High-fat versus control diet: negative-mode phospholipids in wild-type mouse heart

Wild-type mice were fed either a high-fat diet (60% fat) or a control diet (10% fat) from in utero until 75 days of age. Their hearts were then extracted with isopropanol and profiled by reversed-phase LC-MS in negative ion mode, which mainly captures phosphatidylglycerols (PG) and cardiolipins (CL). Cardiolipin is the signature phospholipid of the inner mitochondrial membrane, and PG is its direct biosynthetic precursor.

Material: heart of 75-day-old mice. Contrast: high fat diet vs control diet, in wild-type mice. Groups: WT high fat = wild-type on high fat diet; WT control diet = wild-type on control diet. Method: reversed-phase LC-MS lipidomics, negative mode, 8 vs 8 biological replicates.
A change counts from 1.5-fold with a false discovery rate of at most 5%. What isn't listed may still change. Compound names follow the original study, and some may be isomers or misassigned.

Of 37 compounds compared, 5 were higher and 6 lower in “WT high fat” than in “WT control diet”.

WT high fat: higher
compound	fold	replicates_agreeing
PG 36:5	2×	7/8
CL 74:8	1.9×	8/8
CL 74:6	1.8×	8/8
CL 74:7	1.8×	8/8
PG 36:3	1.5×	7/8

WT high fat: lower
metabolite	fold	replicates_agreeing
PG 44:11	2.2×	8/8
CL 78:13	2.1×	8/8
PG 40:6	1.9×	8/8
CL 74:11	1.9×	8/8
PG 33:1	1.8×	6/8
CL 76:10	1.5×	8/8

Diet shifts the cardiolipin pool between species. CL 74:6, 74:7 and 74:8 are higher on the high-fat diet, while the more unsaturated CL 78:13, CL 74:11 and CL 76:10 are lower, consistent with a change in the fatty acids available for cardiolipin remodelling.